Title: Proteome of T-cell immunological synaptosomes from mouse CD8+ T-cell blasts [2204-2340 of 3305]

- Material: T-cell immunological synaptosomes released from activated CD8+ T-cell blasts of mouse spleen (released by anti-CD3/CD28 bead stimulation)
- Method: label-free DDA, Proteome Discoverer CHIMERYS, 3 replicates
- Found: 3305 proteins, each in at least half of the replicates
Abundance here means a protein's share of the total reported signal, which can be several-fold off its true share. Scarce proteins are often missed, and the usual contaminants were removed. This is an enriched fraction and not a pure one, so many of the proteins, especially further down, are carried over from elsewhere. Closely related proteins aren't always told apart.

{"Rank": 2204, "Symbol": "Klra1", "Accession": "P20937", "Description": "T-cell surface glycoprotein YE1/48", "Amount (ppm)": 8.1, "Found in": "3/3", "Annotated in": "membrane"}
{"Rank": 2205, "Symbol": "Hadhb", "Accession": "Q99JY0", "Description": "Trifunctional enzyme subunit beta, mitochondrial", "Amount (ppm)": 8.1, "Found in": "3/3", "Annotated in": "mitochondrion and endoplasmic reticulum"}
{"Rank": 2206, "Symbol": "Crlf3", "Accession": "Q9Z2L7", "Description": "Cytokine receptor-like factor 3", "Amount (ppm)": 8.1, "Found in": "3/3", "Annotated in": "cytoplasm"}
{"Rank": 2207, "Symbol": "Dapk3", "Accession": "O54784", "Description": "Death-associated protein kinase 3", "Amount (ppm)": 8.1, "Found in": "2/3", "Annotated in": "nucleus and pml body"}
{"Rank": 2208, "Symbol": "Txndc9", "Accession": "Q9CQ79", "Description": "Thioredoxin domain-containing protein 9", "Amount (ppm)": 8.1, "Found in": "3/3", "Annotated in": "cytoplasm and nucleus"}
{"Rank": 2209, "Symbol": "Il3ra", "Accession": "P26952", "Description": "Interleukin-3 receptor subunit alpha", "Amount (ppm)": 8, "Found in": "3/3", "Annotated in": "cell membrane and endomembrane system"}
{"Rank": 2210, "Symbol": "Hspbp1", "Accession": "Q99P31", "Description": "Hsp70-binding protein 1", "Amount (ppm)": 8, "Found in": "3/3", "Annotated in": ""}
{"Rank": 2211, "Symbol": "U2surp", "Accession": "Q6NV83", "Description": "U2 snRNP-associated SURP motif-containing protein", "Amount (ppm)": 8, "Found in": "3/3", "Annotated in": "nucleus"}
{"Rank": 2212, "Symbol": "Camk2d", "Accession": "Q6PHZ2", "Description": "Calcium/calmodulin-dependent protein kinase type II subunit delta", "Amount (ppm)": 8, "Found in": "3/3", "Annotated in": "cell membrane and sarcolemma"}
{"Rank": 2213, "Symbol": "Acss1", "Accession": "Q99NB1", "Description": "Acetyl-coenzyme A synthetase 2-like, mitochondrial", "Amount (ppm)": 8, "Found in": "3/3", "Annotated in": "mitochondrion"}
{"Rank": 2214, "Symbol": "Ephb2", "Accession": "P54763", "Description": "Ephrin type-B receptor 2", "Amount (ppm)": 8, "Found in": "3/3", "Annotated in": "cell membrane and cell projection"}
{"Rank": 2215, "Symbol": "Ppie", "Accession": "Q9QZH3", "Description": "Peptidyl-prolyl cis-trans isomerase E", "Amount (ppm)": 7.9, "Found in": "3/3", "Annotated in": "nucleus"}
{"Rank": 2216, "Symbol": "Gfus", "Accession": "P23591", "Description": "GDP-L-fucose synthase", "Amount (ppm)": 7.9, "Found in": "3/3", "Annotated in": ""}
{"Rank": 2217, "Symbol": "Mettl13", "Accession": "Q91YR5", "Description": "eEF1A lysine and N-terminal methyltransferase", "Amount (ppm)": 7.9, "Found in": "2/3", "Annotated in": "cytoplasm and nucleus"}
{"Rank": 2218, "Symbol": "Srpk1", "Accession": "O70551", "Description": "SRSF protein kinase 1", "Amount (ppm)": 7.9, "Found in": "3/3", "Annotated in": "cytoplasm and nucleus"}
{"Rank": 2219, "Symbol": "Rfc5", "Accession": "Q9D0F6", "Description": "Replication factor C subunit 5", "Amount (ppm)": 7.8, "Found in": "3/3", "Annotated in": "nucleus"}
{"Rank": 2220, "Symbol": "Impa2", "Accession": "Q91UZ5", "Description": "Inositol monophosphatase 2", "Amount (ppm)": 7.8, "Found in": "3/3", "Annotated in": "cytoplasm"}
{"Rank": 2221, "Symbol": "Rragc", "Accession": "Q99K70", "Description": "Ras-related GTP-binding protein C", "Amount (ppm)": 7.8, "Found in": "3/3", "Annotated in": "cytoplasm and nucleus"}
{"Rank": 2222, "Symbol": "Thrap3", "Accession": "Q569Z6", "Description": "Thyroid hormone receptor-associated protein 3", "Amount (ppm)": 7.8, "Found in": "3/3", "Annotated in": "nucleus and nucleoplasm"}
{"Rank": 2223, "Symbol": "Pbrm1", "Accession": "Q8BSQ9", "Description": "Protein polybromo-1", "Amount (ppm)": 7.8, "Found in": "3/3", "Annotated in": "nucleus"}
{"Rank": 2224, "Symbol": "Malt1", "Accession": "Q2TBA3", "Description": "Mucosa-associated lymphoid tissue lymphoma translocation protein 1 homolog", "Amount (ppm)": 7.8, "Found in": "3/3", "Annotated in": "cytoplasm and perinuclear region"}
{"Rank": 2225, "Symbol": "Rassf2", "Accession": "Q8BMS9", "Description": "Ras association domain-containing protein 2", "Amount (ppm)": 7.8, "Found in": "3/3", "Annotated in": "nucleus and cytoplasm"}
{"Rank": 2226, "Symbol": "Nek7", "Accession": "Q9ES74", "Description": "Serine/threonine-protein kinase Nek7", "Amount (ppm)": 7.8, "Found in": "3/3", "Annotated in": "nucleus and cytoplasm"}
{"Rank": 2227, "Symbol": "Cyb5b", "Accession": "Q9CQX2", "Description": "Cytochrome b5 type B", "Amount (ppm)": 7.8, "Found in": "3/3", "Annotated in": "mitochondrion"}
{"Rank": 2228, "Symbol": "Acsf2", "Accession": "Q8VCW8", "Description": "Medium-chain acyl-CoA ligase ACSF2, mitochondrial", "Amount (ppm)": 7.7, "Found in": "3/3", "Annotated in": "mitochondrion"}
{"Rank": 2229, "Symbol": "Tsnax", "Accession": "Q9QZE7", "Description": "Translin-associated protein X", "Amount (ppm)": 7.7, "Found in": "3/3", "Annotated in": "cytoplasm and perinuclear region"}
{"Rank": 2230, "Symbol": "Reep5", "Accession": "Q60870", "Description": "Receptor expression-enhancing protein 5", "Amount (ppm)": 7.7, "Found in": "3/3", "Annotated in": "endoplasmic reticulum and sarcoplasmic reticulum membrane"}
{"Rank": 2231, "Symbol": "Nploc4", "Accession": "P60670", "Description": "Nuclear protein localization protein 4 homolog", "Amount (ppm)": 7.7, "Found in": "3/3", "Annotated in": "cytoplasm and cytosol"}
{"Rank": 2232, "Symbol": "Ints7", "Accession": "Q7TQK1", "Description": "Integrator complex subunit 7", "Amount (ppm)": 7.7, "Found in": "3/3", "Annotated in": "nucleus and chromosome"}
{"Rank": 2233, "Symbol": "Nup107", "Accession": "Q8BH74", "Description": "Nuclear pore complex protein Nup107", "Amount (ppm)": 7.7, "Found in": "3/3", "Annotated in": "nucleus and nuclear pore complex"}
{"Rank": 2234, "Symbol": "Wdr73", "Accession": "Q9CWR1", "Description": "Integrator complex assembly factor WDR73", "Amount (ppm)": 7.6, "Found in": "3/3", "Annotated in": "cytoplasm and cytoskeleton"}
{"Rank": 2235, "Symbol": "Ankle2", "Accession": "Q6P1H6", "Description": "Ankyrin repeat and LEM domain-containing protein 2", "Amount (ppm)": 7.6, "Found in": "2/3", "Annotated in": "endoplasmic reticulum"}
{"Rank": 2236, "Symbol": "Supt5h", "Accession": "O55201", "Description": "Transcription elongation factor SPT5", "Amount (ppm)": 7.6, "Found in": "3/3", "Annotated in": "nucleus"}
{"Rank": 2237, "Symbol": "Dad1", "Accession": "P61804", "Description": "Dolichyl-diphosphooligosaccharide--protein glycosyltransferase subunit DAD1", "Amount (ppm)": 7.6, "Found in": "3/3", "Annotated in": "endoplasmic reticulum"}
{"Rank": 2238, "Symbol": "Dtd1", "Accession": "Q9DD18", "Description": "D-aminoacyl-tRNA deacylase 1", "Amount (ppm)": 7.6, "Found in": "2/3", "Annotated in": "nucleus and cytoplasm"}
{"Rank": 2239, "Symbol": "Mtdh", "Accession": "Q80WJ7", "Description": "Protein LYRIC", "Amount (ppm)": 7.6, "Found in": "3/3", "Annotated in": "endoplasmic reticulum and nucleus"}
{"Rank": 2240, "Symbol": "Snw1", "Accession": "Q9CSN1", "Description": "SNW domain-containing protein 1", "Amount (ppm)": 7.6, "Found in": "3/3", "Annotated in": "nucleus"}
{"Rank": 2241, "Symbol": "Arfip1", "Accession": "G5E8V9", "Description": "Arfaptin-1", "Amount (ppm)": 7.6, "Found in": "3/3", "Annotated in": "Golgi"}
{"Rank": 2242, "Symbol": "Cpsf1", "Accession": "Q9EPU4", "Description": "Cleavage and polyadenylation specificity factor subunit 1", "Amount (ppm)": 7.6, "Found in": "3/3", "Annotated in": "nucleus and nucleoplasm"}
{"Rank": 2243, "Symbol": "Gng2", "Accession": "P63213", "Description": "Guanine nucleotide-binding protein G(I)/G(S)/G(O) subunit gamma-2", "Amount (ppm)": 7.6, "Found in": "2/3", "Annotated in": "cell membrane"}
{"Rank": 2244, "Symbol": "Gpkow", "Accession": "Q56A08", "Description": "G-patch domain and KOW motifs-containing protein", "Amount (ppm)": 7.5, "Found in": "2/3", "Annotated in": "nucleus"}
{"Rank": 2245, "Symbol": "Slbp", "Accession": "P97440", "Description": "Histone RNA hairpin-binding protein", "Amount (ppm)": 7.5, "Found in": "2/3", "Annotated in": "cytoplasm and nucleus"}
{"Rank": 2246, "Symbol": "Pgp", "Accession": "Q8CHP8", "Description": "Glycerol-3-phosphate phosphatase", "Amount (ppm)": 7.5, "Found in": "3/3", "Annotated in": ""}
{"Rank": 2247, "Symbol": "Luc7l3", "Accession": "Q5SUF2", "Description": "Luc7-like protein 3", "Amount (ppm)": 7.5, "Found in": "3/3", "Annotated in": "nucleus"}
{"Rank": 2248, "Symbol": "Lyar", "Accession": "Q08288", "Description": "Cell growth-regulating nucleolar protein", "Amount (ppm)": 7.5, "Found in": "2/3", "Annotated in": "nucleus and nucleolus"}
{"Rank": 2249, "Symbol": "Ncln", "Accession": "Q8VCM8", "Description": "BOS complex subunit NCLN", "Amount (ppm)": 7.5, "Found in": "3/3", "Annotated in": "endoplasmic reticulum"}
{"Rank": 2250, "Symbol": "Mug2", "Accession": "P28666", "Description": "Murinoglobulin-2", "Amount (ppm)": 7.5, "Found in": "3/3", "Annotated in": "secreted"}
{"Rank": 2251, "Symbol": "Commd2", "Accession": "Q8BXC6", "Description": "COMM domain-containing protein 2", "Amount (ppm)": 7.5, "Found in": "3/3", "Annotated in": "cytoplasm"}
{"Rank": 2252, "Symbol": "Mrps15", "Accession": "Q9DC71", "Description": "Small ribosomal subunit protein uS15m", "Amount (ppm)": 7.5, "Found in": "3/3", "Annotated in": "mitochondrion"}
{"Rank": 2253, "Symbol": "Lpxn", "Accession": "Q99N69", "Description": "Leupaxin", "Amount (ppm)": 7.5, "Found in": "2/3", "Annotated in": "cytoplasm and cell junction"}
{"Rank": 2254, "Symbol": "Dnajb11", "Accession": "Q99KV1", "Description": "DnaJ homolog subfamily B member 11", "Amount (ppm)": 7.5, "Found in": "3/3", "Annotated in": "endoplasmic reticulum"}
{"Rank": 2255, "Symbol": "Fxr2", "Accession": "Q9WVR4", "Description": "RNA-binding protein FXR2", "Amount (ppm)": 7.4, "Found in": "2/3", "Annotated in": "cytoplasm and cytoplasmic ribonucleoprotein granule"}
{"Rank": 2256, "Symbol": "Itih5", "Accession": "Q8BJD1", "Description": "Inter-alpha-trypsin inhibitor heavy chain H5", "Amount (ppm)": 7.4, "Found in": "3/3", "Annotated in": "secreted"}
{"Rank": 2257, "Symbol": "Uqcrb", "Accession": "Q9D855", "Description": "Cytochrome b-c1 complex subunit 7", "Amount (ppm)": 7.4, "Found in": "3/3", "Annotated in": "mitochondrion"}
{"Rank": 2258, "Symbol": "Nol7", "Accession": "Q9D7Z3", "Description": "U3 small nucleolar RNA-associated protein NOL7", "Amount (ppm)": 7.4, "Found in": "3/3", "Annotated in": "nucleus and nucleolus"}
{"Rank": 2259, "Symbol": "Zpr1", "Accession": "Q62384", "Description": "Zinc finger protein ZPR1", "Amount (ppm)": 7.4, "Found in": "2/3", "Annotated in": "nucleus and cytoplasm"}
{"Rank": 2260, "Symbol": "Psmb9", "Accession": "O35522", "Description": "Proteasome subunit beta type-9", "Amount (ppm)": 7.4, "Found in": "3/3", "Annotated in": "cytoplasm and nucleus"}
{"Rank": 2261, "Symbol": "Sh3bgrl", "Accession": "Q9JJU8", "Description": "Adapter Sh3bgrl", "Amount (ppm)": 7.4, "Found in": "3/3", "Annotated in": "cytoplasm and cytosol"}
{"Rank": 2262, "Symbol": "P04214", "Accession": "P04214", "Description": "T-cell receptor beta chain V region E1", "Amount (ppm)": 7.4, "Found in": "3/3", "Annotated in": ""}
{"Rank": 2263, "Symbol": "Smu1", "Accession": "Q3UKJ7", "Description": "WD40 repeat-containing protein SMU1", "Amount (ppm)": 7.4, "Found in": "3/3", "Annotated in": "cytoplasm and nucleus"}
{"Rank": 2264, "Symbol": "Dgkd", "Accession": "E9PUQ8", "Description": "Diacylglycerol kinase delta", "Amount (ppm)": 7.4, "Found in": "2/3", "Annotated in": "cell membrane and membrane"}
{"Rank": 2265, "Symbol": "Actr1a", "Accession": "P61164", "Description": "Alpha-centractin", "Amount (ppm)": 7.3, "Found in": "3/3", "Annotated in": "cytoplasm and cytoskeleton"}
{"Rank": 2266, "Symbol": "Cul4b", "Accession": "A2A432", "Description": "Cullin-4B", "Amount (ppm)": 7.3, "Found in": "3/3", "Annotated in": "cytoplasm and nucleus"}
{"Rank": 2267, "Symbol": "Pcmt1", "Accession": "P23506", "Description": "Protein-L-isoaspartate(D-aspartate) O-methyltransferase", "Amount (ppm)": 7.3, "Found in": "3/3", "Annotated in": "cytoplasm and cytosol"}
{"Rank": 2268, "Symbol": "Rilpl1", "Accession": "Q9JJC6", "Description": "RILP-like protein 1", "Amount (ppm)": 7.3, "Found in": "3/3", "Annotated in": "cytoplasm and cytosol"}
{"Rank": 2269, "Symbol": "Apmap", "Accession": "Q9D7N9", "Description": "Adipocyte plasma membrane-associated protein", "Amount (ppm)": 7.3, "Found in": "3/3", "Annotated in": "membrane"}
{"Rank": 2270, "Symbol": "Mocs3", "Accession": "A2BDX3", "Description": "Adenylyltransferase and sulfurtransferase MOCS3", "Amount (ppm)": 7.3, "Found in": "3/3", "Annotated in": "cytoplasm and cytosol"}
{"Rank": 2271, "Symbol": "Nlrc3", "Accession": "Q5DU56", "Description": "Protein NLRC3", "Amount (ppm)": 7.2, "Found in": "3/3", "Annotated in": "cytoplasm"}
{"Rank": 2272, "Symbol": "Nmt1", "Accession": "O70310", "Description": "Glycylpeptide N-tetradecanoyltransferase 1", "Amount (ppm)": 7.2, "Found in": "3/3", "Annotated in": "cytoplasm and cytosol"}
{"Rank": 2273, "Symbol": "Il17ra", "Accession": "Q60943", "Description": "Interleukin-17 receptor A", "Amount (ppm)": 7.2, "Found in": "3/3", "Annotated in": "cell membrane"}
{"Rank": 2274, "Symbol": "Elp2", "Accession": "Q91WG4", "Description": "Elongator complex protein 2", "Amount (ppm)": 7.2, "Found in": "3/3", "Annotated in": "cytoplasm and nucleus"}
{"Rank": 2275, "Symbol": "Acaa1a", "Accession": "Q921H8", "Description": "3-ketoacyl-CoA thiolase A, peroxisomal", "Amount (ppm)": 7.2, "Found in": "3/3", "Annotated in": "peroxisome"}
{"Rank": 2276, "Symbol": "Cd93", "Accession": "O89103", "Description": "Complement component C1q receptor", "Amount (ppm)": 7.2, "Found in": "3/3", "Annotated in": "cell membrane"}
{"Rank": 2277, "Symbol": "Camk4", "Accession": "P08414", "Description": "Calcium/calmodulin-dependent protein kinase type IV", "Amount (ppm)": 7.2, "Found in": "3/3", "Annotated in": "cytoplasm and nucleus"}
{"Rank": 2278, "Symbol": "Stat3", "Accession": "P42227", "Description": "Signal transducer and activator of transcription 3", "Amount (ppm)": 7.2, "Found in": "3/3", "Annotated in": "cytoplasm and nucleus"}
{"Rank": 2279, "Symbol": "Slc43a1", "Accession": "Q8BSM7", "Description": "Large neutral amino acids transporter small subunit 3", "Amount (ppm)": 7.2, "Found in": "3/3", "Annotated in": "cell membrane and apical cell membrane"}
{"Rank": 2280, "Symbol": "Tmem9b", "Accession": "Q9JJR8", "Description": "Transmembrane protein 9B", "Amount (ppm)": 7.2, "Found in": "3/3", "Annotated in": "lysosome and early endosome membrane"}
{"Rank": 2281, "Symbol": "Rab3d", "Accession": "P35276", "Description": "Ras-related protein Rab-3D", "Amount (ppm)": 7.2, "Found in": "3/3", "Annotated in": "cell membrane"}
{"Rank": 2282, "Symbol": "Asrgl1", "Accession": "Q8C0M9", "Description": "Isoaspartyl peptidase/L-asparaginase", "Amount (ppm)": 7.2, "Found in": "3/3", "Annotated in": "cytoplasm"}
{"Rank": 2283, "Symbol": "Slc7a3", "Accession": "P70423", "Description": "Cationic amino acid transporter 3", "Amount (ppm)": 7.2, "Found in": "3/3", "Annotated in": "cell membrane"}
{"Rank": 2284, "Symbol": "Carm1", "Accession": "Q9WVG6", "Description": "Histone-arginine methyltransferase CARM1", "Amount (ppm)": 7.1, "Found in": "3/3", "Annotated in": "nucleus and cytoplasm"}
{"Rank": 2285, "Symbol": "Pum1", "Accession": "Q80U78", "Description": "Pumilio homolog 1", "Amount (ppm)": 7.1, "Found in": "3/3", "Annotated in": "cytoplasm and p-body"}
{"Rank": 2286, "Symbol": "Hsdl2", "Accession": "Q2TPA8", "Description": "Hydroxysteroid dehydrogenase-like protein 2", "Amount (ppm)": 7.1, "Found in": "3/3", "Annotated in": "peroxisome and mitochondrion"}
{"Rank": 2287, "Symbol": "Wdr20", "Accession": "Q9D5R2", "Description": "WD repeat-containing protein 20", "Amount (ppm)": 7.1, "Found in": "2/3", "Annotated in": "cytoplasm and nucleus"}
{"Rank": 2288, "Symbol": "Uchl5", "Accession": "Q9WUP7", "Description": "Ubiquitin carboxyl-terminal hydrolase isozyme L5", "Amount (ppm)": 7.1, "Found in": "3/3", "Annotated in": "cytoplasm and nucleus"}
{"Rank": 2289, "Symbol": "Bud31", "Accession": "Q6PGH1", "Description": "Protein BUD31 homolog", "Amount (ppm)": 7.1, "Found in": "3/3", "Annotated in": "nucleus"}
{"Rank": 2290, "Symbol": "Crk", "Accession": "Q64010", "Description": "Adapter molecule crk", "Amount (ppm)": 7.1, "Found in": "3/3", "Annotated in": "cytoplasm and cell membrane"}
{"Rank": 2291, "Symbol": "Wdr33", "Accession": "Q8K4P0", "Description": "pre-mRNA 3' end processing protein WDR33", "Amount (ppm)": 7.1, "Found in": "3/3", "Annotated in": "nucleus"}
{"Rank": 2292, "Symbol": "Ctla2a", "Accession": "P12399", "Description": "Protein CTLA-2-alpha", "Amount (ppm)": 7, "Found in": "2/3", "Annotated in": "secreted"}
{"Rank": 2293, "Symbol": "Sting1", "Accession": "Q3TBT3", "Description": "Stimulator of interferon genes protein", "Amount (ppm)": 7, "Found in": "3/3", "Annotated in": "endoplasmic reticulum and cytoplasm"}
{"Rank": 2294, "Symbol": "Dlgap5", "Accession": "Q8K4R9", "Description": "Disks large-associated protein 5", "Amount (ppm)": 7, "Found in": "3/3", "Annotated in": "nucleus and cytoplasm"}
{"Rank": 2295, "Symbol": "Serpinf1", "Accession": "P97298", "Description": "Pigment epithelium-derived factor", "Amount (ppm)": 7, "Found in": "3/3", "Annotated in": "secreted and melanosome"}
{"Rank": 2296, "Symbol": "Espl1", "Accession": "P60330", "Description": "Separin", "Amount (ppm)": 7, "Found in": "2/3", "Annotated in": "cytoplasm and nucleus"}
{"Rank": 2297, "Symbol": "Herc4", "Accession": "Q6PAV2", "Description": "Probable E3 ubiquitin-protein ligase HERC4", "Amount (ppm)": 7, "Found in": "3/3", "Annotated in": "cytoplasm and cytosol"}
{"Rank": 2298, "Symbol": "Q8K207", "Accession": "Q8K207", "Description": "Uncharacterized protein C1orf21 homolog", "Amount (ppm)": 7, "Found in": "3/3", "Annotated in": ""}
{"Rank": 2299, "Symbol": "Trim14", "Accession": "Q8BVW3", "Description": "Tripartite motif-containing protein 14", "Amount (ppm)": 7, "Found in": "3/3", "Annotated in": "mitochondrion and cytoplasmic vesicle"}
{"Rank": 2300, "Symbol": "Sart1", "Accession": "Q9Z315", "Description": "U4/U6.U5 tri-snRNP-associated protein 1", "Amount (ppm)": 6.9, "Found in": "3/3", "Annotated in": "nucleus"}
{"Rank": 2301, "Symbol": "Rprd1b", "Accession": "Q9CSU0", "Description": "Regulation of nuclear pre-mRNA domain-containing protein 1B", "Amount (ppm)": 6.9, "Found in": "3/3", "Annotated in": "nucleus"}
{"Rank": 2302, "Symbol": "Atp6v1c1", "Accession": "Q9Z1G3", "Description": "V-type proton ATPase subunit C 1", "Amount (ppm)": 6.9, "Found in": "3/3", "Annotated in": "cytoplasmic vesicle and secretory vesicle"}
{"Rank": 2303, "Symbol": "Gmds", "Accession": "Q8K0C9", "Description": "GDP-mannose 4,6 dehydratase", "Amount (ppm)": 6.9, "Found in": "2/3", "Annotated in": ""}
{"Rank": 2304, "Symbol": "Thap11", "Accession": "Q9JJD0", "Description": "THAP domain-containing protein 11", "Amount (ppm)": 6.9, "Found in": "3/3", "Annotated in": "nucleus and cytoplasm"}
{"Rank": 2305, "Symbol": "Usp47", "Accession": "Q8BY87", "Description": "Ubiquitin carboxyl-terminal hydrolase 47", "Amount (ppm)": 6.9, "Found in": "2/3", "Annotated in": "cytoplasm"}
{"Rank": 2306, "Symbol": "Map3k7", "Accession": "Q62073", "Description": "Mitogen-activated protein kinase kinase kinase 7", "Amount (ppm)": 6.9, "Found in": "2/3", "Annotated in": "cytoplasm and cell membrane"}
{"Rank": 2307, "Symbol": "Med15", "Accession": "Q924H2", "Description": "Mediator of RNA polymerase II transcription subunit 15", "Amount (ppm)": 6.8, "Found in": "3/3", "Annotated in": "cytoplasm and nucleus"}
{"Rank": 2308, "Symbol": "Eif3k", "Accession": "Q9DBZ5", "Description": "Eukaryotic translation initiation factor 3 subunit K", "Amount (ppm)": 6.8, "Found in": "3/3", "Annotated in": "nucleus and cytoplasm"}
{"Rank": 2309, "Symbol": "Rwdd1", "Accession": "Q9CQK7", "Description": "RWD domain-containing protein 1", "Amount (ppm)": 6.8, "Found in": "3/3", "Annotated in": ""}
{"Rank": 2310, "Symbol": "Npepl1", "Accession": "Q6NSR8", "Description": "Probable aminopeptidase NPEPL1", "Amount (ppm)": 6.8, "Found in": "2/3", "Annotated in": ""}
{"Rank": 2311, "Symbol": "Slc35b3", "Accession": "Q922Q5", "Description": "Adenosine 3'-phospho 5'-phosphosulfate transporter 2", "Amount (ppm)": 6.8, "Found in": "3/3", "Annotated in": "Golgi"}
{"Rank": 2312, "Symbol": "Zmpste24", "Accession": "Q80W54", "Description": "CAAX prenyl protease 1 homolog", "Amount (ppm)": 6.8, "Found in": "3/3", "Annotated in": "endoplasmic reticulum and nucleus"}
{"Rank": 2313, "Symbol": "Cd2ap", "Accession": "Q9JLQ0", "Description": "CD2-associated protein", "Amount (ppm)": 6.8, "Found in": "3/3", "Annotated in": "cytoplasm and cytoskeleton"}
{"Rank": 2314, "Symbol": "Trappc5", "Accession": "Q9CQA1", "Description": "Trafficking protein particle complex subunit 5", "Amount (ppm)": 6.8, "Found in": "3/3", "Annotated in": "Golgi and endoplasmic reticulum"}
{"Rank": 2315, "Symbol": "Pdap1", "Accession": "Q3UHX2", "Description": "28 kDa heat- and acid-stable phosphoprotein", "Amount (ppm)": 6.8, "Found in": "3/3", "Annotated in": ""}
{"Rank": 2316, "Symbol": "Svil", "Accession": "Q8K4L3", "Description": "Supervillin", "Amount (ppm)": 6.7, "Found in": "3/3", "Annotated in": "cell membrane and cytoplasm"}
{"Rank": 2317, "Symbol": "Prpsap2", "Accession": "Q8R574", "Description": "Phosphoribosyl pyrophosphate synthase-associated protein 2", "Amount (ppm)": 6.7, "Found in": "3/3", "Annotated in": ""}
{"Rank": 2318, "Symbol": "Wdhd1", "Accession": "P59328", "Description": "WD repeat and HMG-box DNA-binding protein 1", "Amount (ppm)": 6.7, "Found in": "3/3", "Annotated in": "nucleus and nucleoplasm"}
{"Rank": 2319, "Symbol": "Wdr12", "Accession": "Q9JJA4", "Description": "Ribosome biogenesis protein WDR12", "Amount (ppm)": 6.7, "Found in": "3/3", "Annotated in": "nucleus and nucleolus"}
{"Rank": 2320, "Symbol": "Ctsz", "Accession": "Q9WUU7", "Description": "Cathepsin Z", "Amount (ppm)": 6.7, "Found in": "3/3", "Annotated in": "lysosome"}
{"Rank": 2321, "Symbol": "Thumpd3", "Accession": "P97770", "Description": "tRNA (guanine(6)-N(2))-methyltransferase THUMP3", "Amount (ppm)": 6.7, "Found in": "3/3", "Annotated in": "cytoplasm"}
{"Rank": 2322, "Symbol": "Usp48", "Accession": "Q3V0C5", "Description": "Ubiquitin carboxyl-terminal hydrolase 48", "Amount (ppm)": 6.7, "Found in": "3/3", "Annotated in": "cytoplasm and nucleus"}
{"Rank": 2323, "Symbol": "Stt3b", "Accession": "Q3TDQ1", "Description": "Dolichyl-diphosphooligosaccharide--protein glycosyltransferase subunit STT3B", "Amount (ppm)": 6.6, "Found in": "3/3", "Annotated in": "endoplasmic reticulum"}
{"Rank": 2324, "Symbol": "Chuk", "Accession": "Q60680", "Description": "Inhibitor of nuclear factor kappa-B kinase subunit alpha", "Amount (ppm)": 6.6, "Found in": "3/3", "Annotated in": "cytoplasm and nucleus"}
{"Rank": 2325, "Symbol": "Myo10", "Accession": "F8VQB6", "Description": "Unconventional myosin-X", "Amount (ppm)": 6.6, "Found in": "3/3", "Annotated in": "cytoplasm and cytosol"}
{"Rank": 2326, "Symbol": "D3Ertd751e", "Accession": "Q8BGN2", "Description": "UPF0462 protein C4orf33 homolog", "Amount (ppm)": 6.6, "Found in": "3/3", "Annotated in": ""}
{"Rank": 2327, "Symbol": "Banf1", "Accession": "O54962", "Description": "Barrier-to-autointegration factor", "Amount (ppm)": 6.6, "Found in": "3/3", "Annotated in": "nucleus and chromosome"}
{"Rank": 2328, "Symbol": "Nae1", "Accession": "Q8VBW6", "Description": "NEDD8-activating enzyme E1 regulatory subunit", "Amount (ppm)": 6.6, "Found in": "2/3", "Annotated in": "cell membrane"}
{"Rank": 2329, "Symbol": "Mpdu1", "Accession": "Q9R0Q9", "Description": "Mannose-P-dolichol utilization defect 1 protein", "Amount (ppm)": 6.6, "Found in": "3/3", "Annotated in": "membrane"}
{"Rank": 2330, "Symbol": "Fbxo9", "Accession": "Q8BK06", "Description": "F-box only protein 9", "Amount (ppm)": 6.6, "Found in": "2/3", "Annotated in": "cytoplasm"}
{"Rank": 2331, "Symbol": "Atad3a", "Accession": "Q925I1", "Description": "ATPase family AAA domain-containing protein 3A", "Amount (ppm)": 6.6, "Found in": "3/3", "Annotated in": "mitochondrion"}
{"Rank": 2332, "Symbol": "Naa50", "Accession": "Q6PGB6", "Description": "N-alpha-acetyltransferase 50", "Amount (ppm)": 6.6, "Found in": "3/3", "Annotated in": "cytoplasm and nucleus"}
{"Rank": 2333, "Symbol": "Rab4b", "Accession": "Q91ZR1", "Description": "Ras-related protein Rab-4B", "Amount (ppm)": 6.6, "Found in": "3/3", "Annotated in": "cell membrane and early endosome membrane"}
{"Rank": 2334, "Symbol": "Galns", "Accession": "Q571E4", "Description": "N-acetylgalactosamine-6-sulfatase", "Amount (ppm)": 6.6, "Found in": "3/3", "Annotated in": "lysosome"}
{"Rank": 2335, "Symbol": "Hnrnpll", "Accession": "Q921F4", "Description": "Heterogeneous nuclear ribonucleoprotein L-like", "Amount (ppm)": 6.5, "Found in": "3/3", "Annotated in": ""}
{"Rank": 2336, "Symbol": "Snrnp27", "Accession": "Q8K194", "Description": "U4/U6.U5 small nuclear ribonucleoprotein 27 kDa protein", "Amount (ppm)": 6.5, "Found in": "3/3", "Annotated in": "nucleus"}
{"Rank": 2337, "Symbol": "Rbm14", "Accession": "Q8C2Q3", "Description": "RNA-binding protein 14", "Amount (ppm)": 6.5, "Found in": "3/3", "Annotated in": "nucleus and nucleolus"}
{"Rank": 2338, "Symbol": "Rab9a", "Accession": "Q9R0M6", "Description": "Ras-related protein Rab-9A", "Amount (ppm)": 6.5, "Found in": "3/3", "Annotated in": "cell membrane and endoplasmic reticulum"}
{"Rank": 2339, "Symbol": "Rab5b", "Accession": "P61021", "Description": "Ras-related protein Rab-5B", "Amount (ppm)": 6.5, "Found in": "3/3", "Annotated in": "cell membrane and early endosome membrane"}
{"Rank": 2340, "Symbol": "Ssbp1", "Accession": "Q9CYR0", "Description": "Single-stranded DNA-binding protein, mitochondrial", "Amount (ppm)": 6.5, "Found in": "3/3", "Annotated in": "mitochondrion"}